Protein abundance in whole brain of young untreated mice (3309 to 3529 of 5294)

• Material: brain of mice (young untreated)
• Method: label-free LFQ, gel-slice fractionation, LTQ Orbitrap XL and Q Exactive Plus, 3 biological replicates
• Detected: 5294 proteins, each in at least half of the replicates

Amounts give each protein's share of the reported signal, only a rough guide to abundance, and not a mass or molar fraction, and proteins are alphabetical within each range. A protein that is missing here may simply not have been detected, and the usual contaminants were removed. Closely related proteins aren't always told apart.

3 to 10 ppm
• Alpha-aminoadipic semialdehyde synthase, mitochondrial (Aass) [Q99K67]
• ABC-type oligopeptide transporter ABCB9 (Abcb9) [Q9JJ59]
• BRISC complex subunit Abraxas 2 (Abraxas2) [Q3TCJ1]
• Actin-like protein 6B (Actl6b) [Q99MR0]
• Adenylate cyclase type 1 (Adcy1) [O88444]
• Adhesion G protein-coupled receptor B3 (Adgrb3) [Q80ZF8]
• Proteasomal ubiquitin receptor ADRM1 (Adrm1) [Q9JKV1]
• Amphoterin-induced protein 1 (Amigo1) [Q80ZD8]
• Anaphase-promoting complex subunit 2 (Anapc2) [Q8BZQ7]
• Ankyrin repeat and MYND domain-containing protein 2 (Ankmy2) [Q3TPE9]
• Ankyrin repeat domain-containing protein 13D (Ankrd13d) [Q6PD24]
• Ankyrin repeat domain 34A (Ankrd34a) [B2RW11]
• Rho guanine nucleotide exchange factor 18 (Arhgef18) [Q6P9R4]
• Rho guanine nucleotide exchange factor 9 (Arhgef9) [Q3UTH8]
• ADP-ribosylation factor-like protein 1 (Arl1) [P61211]
• Arsenite methyltransferase (As3mt) [Q91WU5]
• Acid-sensing ion channel 1 (Asic1) [Q6NXK8]
• Autophagy-related protein 16-1 (Atg16l1) [Q8C0J2]
• Branched-chain-amino-acid aminotransferase, mitochondrial (Bcat2) [O35855]
• 2-oxoisovalerate dehydrogenase subunit alpha, mitochondrial (Bckdha) [P50136]
• Bcl-2-like protein 1 (Bcl2l1) [Q64373]
• Vesicle transport protein SEC20 (Bnip1) [Q6QD59]
• Bcl-2-related ovarian killer protein (Bok) [O35425]
• BolA-like protein 3 (Bola3) [Q8CEI1]
• Lys-63-specific deubiquitinase BRCC36 (Brcc3) [P46737]
• BMP/retinoic acid-inducible neural-specific protein 2 (Brinp2) [Q6DFY8]
• Transcription factor BTF3 (Btf3) [Q64152]
• Voltage-dependent L-type calcium channel subunit beta-3 (Cacnb3) [P54285]
• Coiled-coil domain-containing protein 85A (Ccdc85a) [Q5SP85]
• Hematopoietic progenitor cell antigen CD34 (Cd34) [Q64314]
• Cyclin-dependent kinase 14 (Cdk14) [O35495]
• Cyclin-dependent kinase inhibitor 1B (Cdkn1b) [P46414]
• Phosphatidate cytidylyltransferase 1 (Cds1) [P98191]
• Choline/ethanolamine kinase (Chkb) [O55229]
• N-chimaerin (Chn1) [Q91V57]
• Creatine kinase M-type (Ckm) [P07310]
• H(+)/Cl(-) exchange transporter 6 (Clcn6) [O35454]
• Conserved oligomeric Golgi complex subunit 3 (Cog3) [Q8CI04]
• Catechol O-methyltransferase domain-containing protein 1 (Comtd1) [Q8BIG7]
• Ciliary rootlet coiled-coil protein 2 (Crocc2) [F6XLV1]
• Cysteine sulfinic acid decarboxylase (Csad) [Q9DBE0]
• Casein kinase I isoform gamma-3 (Csnk1g3) [Q8C4X2]
• Cleavage stimulation factor subunit 2 (Cstf2) [Q8BIQ5]
• Cleavage stimulation factor subunit 3 (Cstf3) [Q99LI7]
• CBP80/20-dependent translation initiation factor (Ctif) [Q6PEE2]
• CTP synthase 2 (Ctps2) [P70303]
• Protein DEK (Dek) [Q7TNV0]
• GATOR1 complex protein DEPDC5 (Depdc5) [P61460]
• Dystrophin (Dmd) [P11531]
• Dystrophia myotonica WD repeat-containing protein (Dmwd) [Q08274]
• DnaJ homolog subfamily B member 2 (Dnajb2) [Q9QYI5]
• DnaJ homolog subfamily B member 4 (Dnajb4) [Q9D832]
• DnaJ homolog subfamily C member 8 (Dnajc8) [Q6NZB0]
• Dual specificity tyrosine-phosphorylation-regulated kinase 1A (Dyrk1a) [Q61214]
• Autotaxin (Enpp2) [Q9R1E6]
• Ethanolamine-phosphate phospho-lyase (Etnppl) [Q8BWU8]
• Family with sequence similarity 184, member A (Fam184a) [E9PW83]
• F-box only protein 22 (Fbxo22) [Q78JE5]
• NADPH:adrenodoxin oxidoreductase, mitochondrial (Fdxr) [Q61578]
• FHF complex subunit HOOK interacting protein 2A (Fhip2a) [Q8CDM8]
• Peptidyl-prolyl cis-trans isomerase FKBP1B (Fkbp1b) [Q9Z2I2]
• Formin-like protein 2 (Fmnl2) [A2APV2]
• Formin-binding protein 1-like (Fnbp1l) [Q8K012]
• FUN14 domain-containing protein 1 (Fundc1) [Q9DB70]
• FUN14 domain-containing protein 2 (Fundc2) [Q9D6K8]
• Gamma-aminobutyric acid receptor subunit alpha-3 (Gabra3) [P26049]
• N-acetylgalactosamine kinase (Galk2) [Q68FH4]
• GTPase-activating Rap/Ran-GAP domain-like protein 3 (Garnl3) [Q3V0G7]
• Glycine amidinotransferase, mitochondrial (Gatm) [Q9D964]
• Gem-associated protein 5 (Gemin5) [Q8BX17]
• Glucose-induced degradation protein 8 homolog (Gid8) [Q9D7M1]
• GRB10-interacting GYF protein 1 (Gigyf1) [Q99MR1]
• GRB10-interacting GYF protein 2 (Gigyf2) [Q6Y7W8]
• Glomulin (Glmn) [Q8BZM1]
• Heterogeneous nuclear ribonucleoprotein A3 (Gm6793) [B2RXM2]
• Golgin subfamily A member 7 (Golga7) [Q91W53]
• Golgi SNAP receptor complex member 2 (Gosr2) [O35166]
• Glypican-5 (Gpc5) [Q8CAL5]
• Glycerophosphocholine phosphodiesterase GPCPD1 (Gpcpd1) [Q8C0L9]
• Probable G-protein coupled receptor 162 (Gpr162) [Q3UN16]
• Glutamate receptor ionotropic, kainate 3 (Grik3) [B1AS29]
• G protein-coupled receptor kinase 6 (Grk6) [O70293]
• Gasdermin-E (Gsdme) [Q9Z2D3]
• Glutathione S-transferase theta-3 (Gstt3) [Q99L20]
• General transcription factor IIF subunit 1 (Gtf2f1) [Q3THK3]
• Histone H1.4 (H1-4) [P43274]
• Intracellular hyaluronan-binding protein 4 (Habp4) [Q9JKS5]
• High mobility group protein B2 (Hmgb2) [P30681]
• Inhibitor of nuclear factor kappa-B kinase subunit beta (Ikbkb) [O88351]
• IQ motif and SEC7 domain-containing protein 2 (Iqsec2) [Q5DU25]
• Integrin beta-2 (Itgb2) [P11835]
• Janus kinase and microtubule-interacting protein 1 (Jakmip1) [Q8BVL9]
• Jupiter microtubule associated homolog 1 (Jpt1) [P97825]
• Voltage-gated potassium channel KCNC1 (Kcnc1) [P15388]
• Voltage-gated potassium channel KCNC3 (Kcnc3) [Q63959]
• Kv channel-interacting protein 4 (Kcnip4) [Q6PHZ8]
• Ragulator complex protein LAMTOR4 (Lamtor4) [Q8CF66]
• Ragulator complex protein LAMTOR5 (Lamtor5) [Q9D1L9]
• Lysocardiolipin acyltransferase 1 (Lclat1) [Q3UN02]
• Leukemia inhibitory factor receptor (Lifr) [P42703]
• LIM domain-containing protein 2 (Limd2) [Q8BGB5]
• Leucine-rich repeat and fibronectin type III domain-containing protein 1 (Lrfn1) [Q2WF71]
• Leucine-rich repeat-containing protein 20 (Lrrc20) [Q8CI70]
• Lymphocyte antigen 6H (Ly6h) [Q9WUC3]
• LysM and putative peptidoglycan-binding domain-containing protein 2 (Lysmd2) [Q9D7V2]
• Melanoma-associated antigen D1 (Maged1) [Q9QYH6]
• m-AAA protease-interacting protein 1, mitochondrial (Maip1) [Q8BHE8]
• Dual specificity mitogen-activated protein kinase kinase 7 (Map2k7) [Q8CE90]
• Mitogen-activated protein kinase 8 (Mapk8) [Q91Y86]
• Methionine--tRNA ligase, mitochondrial (Mars2) [Q499X9]
• Mediator of RNA polymerase II transcription subunit 31 (Med31) [Q9CXU1]
• eEF1A lysine and N-terminal methyltransferase (Mettl13) [Q91YR5]
• Glutathione S-transferase 3, mitochondrial (Mgst3) [Q9CPU4]
• Migration and invasion enhancer 1 (Mien1) [Q9CQ86]
• Ubiquitin carboxyl-terminal hydrolase MINDY-2 (Mindy2) [Q6PDI6]
• ER membrane protein complex subunit 5 (Mmgt1) [Q8K273]
• Methylthioribose-1-phosphate isomerase (Mri1) [Q9CQT1]
• Large ribosomal subunit protein uL13m (Mrpl13) [Q9D1P0]
• Large ribosomal subunit protein bL17m (Mrpl17) [Q9D8P4]
• Large ribosomal subunit protein mL46 (Mrpl46) [Q9EQI8]
• Small ribosomal subunit protein mS26 (Mrps26) [Q80ZS3]
• Small ribosomal subunit protein bS6m (Mrps6) [P58064]
• Mitochondrial fission process protein 1 (Mtfp1) [Q9CRB8]
• Mitochondrial transcription rescue factor 1 (Mtres1) [Q9CQF4]
• Myosin, heavy polypeptide 13, skeletal muscle (Myh13) [B1AR69]
• Unconventional myosin-IXa (Myo9a) [Q8C170]
• Nuclear cap-binding protein subunit 1 (Ncbp1) [Q3UYV9]
• NADH dehydrogenase [ubiquinone] 1 alpha subcomplex subunit 3 (Ndufa3) [Q9CQ91]
• Serine/threonine-protein kinase Nek7 (Nek7) [Q9ES74]
• Protein kinase C-binding protein NELL2 (Nell2) [Q61220]
• NHL repeat-containing protein 2 (Nhlrc2) [Q8BZW8]
• NHS-like protein 2 (Nhsl2) [B1AXH1]
• Nuclear receptor-binding protein 2 (Nrbp2) [Q91V36]
• Nuclear receptor-interacting protein 2 (Nrip2) [Q9JHR9]
• Neuritin (Nrn1) [Q8CFV4]
• Sterol-4-alpha-carboxylate 3-dehydrogenase, decarboxylating (Nsdhl) [Q9R1J0]
• ADP-ribose pyrophosphatase, mitochondrial (Nudt9) [Q8BVU5]
• Nuclear pore complex protein Nup93 (Nup93) [Q8BJ71]
• Neuronal tyrosine-phosphorylated phosphoinositide-3-kinase adapter 2 (Nyap2) [Q8BM65]
• Peroxisomal N(1)-acetyl-spermine/spermidine oxidase (Paox) [Q8C0L6]
• Proline-, glutamic acid- and leucine-rich protein 1 (Pelp1) [Q9DBD5]
• Peroxisomal membrane protein PEX14 (Pex14) [Q9R0A0]
• Peptidyl-prolyl cis-trans isomerase NIMA-interacting 4 (Pin4) [Q9CWW6]
• Pirin (Pir) [Q9D711]
• 85/88 kDa calcium-independent phospholipase A2 (Pla2g6) [P97819]
• 1-phosphatidylinositol 4,5-bisphosphate phosphodiesterase delta-1 (Plcd1) [Q8R3B1]
• Patatin-like phospholipase domain-containing protein 6 (Pnpla6) [Q3TRM4]
• DNA-directed RNA polymerase II subunit RPB1 (Polr2a) [P08775]
• Ppfia1 protein (Ppfia1) [B2RXQ2]
• Peptidyl-prolyl cis-trans isomerase H (Ppih) [Q9D868]
• Peptidyl-prolyl cis-trans isomerase-like 4 (Ppil4) [Q9CXG3]
• Protein phosphatase 1 regulatory subunit 3F (Ppp1r3f) [Q9JIG4]
• Queuosine 5'-phosphate N-glycosylase/hydrolase (QNG1) [G3X8U3]
• R3H domain-containing protein 2 (R3hdm2) [Q80TM6]
• Ras-related protein Rab-24 (Rab24) [P35290]
• Ras-related protein Rab-27A (Rab27a) [Q9ERI2]
• Ras-related protein Ral-B (Ralb) [Q9JIW9]
• RNA guanine-N7 methyltransferase activating subunit (Ramac) [Q9CQY2]
• Probable arginine--tRNA ligase, mitochondrial (Rars2) [Q3U186]
• RNA-binding protein 12 (Rbm12) [Q8R4X3]
• RNA-binding protein 3 (Rbm3) [O89086]
• Regulator of G-protein signaling 12 (Rgs12) [Q8CGE9]
• Regulator of G-protein signaling 17 (Rgs17) [Q9QZB0]
• Rapamycin-insensitive companion of mTOR (Rictor) [Q6QI06]
• Regulator of microtubule dynamics protein 1 (Rmdn1) [Q9DCV4]
• Roundabout homolog 1 (Robo1) [O89026]
• Neuroendocrine protein 7B2 (Scg5) [P12961]
• Short coiled-coil protein (Scoc) [Q78YZ6]
• Stromal cell-derived factor 2 (Sdf2) [Q9DCT5]
• Protein transport protein Sec23B (Sec23b) [Q9D662]
• Thioredoxin reductase-like selenoprotein T (Selenot) [P62342]
• Semaphorin-7A (Sema7a) [Q9QUR8]
• Serine incorporator 1 (Serinc1) [Q9QZI8]
• Splicing factor 3A subunit 3 (Sf3a3) [Q9D554]
• Splicing factor 3B subunit 5 (Sf3b5) [Q923D4]
• SH3 and multiple ankyrin repeat domains protein 1 (Shank1) [D3YZU1]
• Mitochondrial adenyl nucleotide antiporter SLC25A23 (Slc25a23) [Q6GQS1]
• Mitochondrial uncoupling protein 4 (Slc25a27) [Q9D6D0]
• Mitochondrial outer membrane protein SLC25A46 (Slc25a46) [Q9CQS4]
• Mitochondrial nicotinamide adenine dinucleotide transporter SLC25A51 (Slc25a51) [Q5HZI9]
• Proton-coupled zinc antiporter SLC30A9, mitochondrial (Slc30a9) [Q5IRJ6]
• Sodium/hydrogen exchanger 7 (Slc9a7) [Q8BLV3]
• Serine/threonine-protein kinase SMG1 (Smg1) [Q8BKX6]
• Vacuolar-sorting protein SNF8 (Snf8) [Q9CZ28]
• SNF-related serine/threonine-protein kinase (Snrk) [Q8VDU5]
• Signal recognition particle subunit SRP54 (Srp54) [P14576]
• START domain-containing protein 10 (Stard10) [Q9JMD3]
• Double-stranded RNA-binding protein Staufen homolog 1 (Stau1) [Q9Z108]
• Serine/threonine-protein kinase 38-like (Stk38l) [Q7TSE6]
• Stomatin-like protein 2, mitochondrial (Stoml2) [Q99JB2]
• Spermatid perinuclear RNA-binding protein (Strbp) [Q91WM1]
• Dolichyl-diphosphooligosaccharide--protein glycosyltransferase subunit STT3A (Stt3a) [P46978]
• Dolichyl-diphosphooligosaccharide--protein glycosyltransferase subunit STT3B (Stt3b) [Q3TDQ1]
• Sulfite oxidase, mitochondrial (Suox) [Q8R086]
• Transducin beta-like protein 2 (Tbl2) [Q9R099]
• T-complex protein 11-like protein 1 (Tcp11l1) [Q8BTG3]
• Teneurin-2 (Tenm2) [Q9WTS5]
• Calcineurin B homologous protein 3 (Tesc) [Q9JKL5]
• Threonine synthase-like 2 (Thnsl2) [Q80W22]
• Thymidine kinase 2, mitochondrial (Tk2) [Q9R088]
• Transmembrane 9 superfamily member 2 (Tm9sf2) [P58021]
• Transmembrane and coiled-coil domains protein 1 (Tmcc1) [Q69ZZ6]
• Transmembrane emp24 domain-containing protein 4 (Tmed4) [Q8R1V4]
• Mechanosensitive cation channel TMEM63B (Tmem63b) [Q3TWI9]
• Tensin-1 (Tns1) [E9Q0S6]
• Trafficking protein particle complex 2B (Trappc2b) [Q8R3W2]
• TSC22 domain family protein 3 (Tsc22d3) [Q9Z2S7]
• Tetratricopeptide repeat protein 1 (Ttc1) [Q91Z38]
• Splicing factor U2AF 35 kDa subunit (U2af1) [Q9D883]
• UDP-N-acetylhexosamine pyrophosphorylase (Uap1) [Q91YN5]
• NEDD8-conjugating enzyme UBE2F (Ube2f) [Q9CY34]
• Ubiquitin-conjugating enzyme E2 R2 (Ube2r2) [Q6ZWZ2]
• Ubiquinol-cytochrome c reductase complex assembly factor 1 (Uqcc1) [Q9CWU6]
• Ubiquinol-cytochrome c reductase complex assembly factor 2 (Uqcc2) [Q9CQY6]
• Ubiquitin carboxyl-terminal hydrolase 10 (Usp10) [P52479]
• Ubiquitin carboxyl-terminal hydrolase (Usp35) [M0QWN7]
• Vacuolar protein sorting-associated protein 26C (Vps26c) [O35075]
• Vacuolar protein sorting-associated protein 41 homolog (Vps41) [Q5KU39]
• WASH complex subunit 1 (Washc1) [Q8VDD8]
• WD repeat-containing protein 81 (Wdr81) [Q5ND34]
• BUB3-interacting and GLEBS motif-containing protein ZNF207 (Znf207) [Q9JMD0]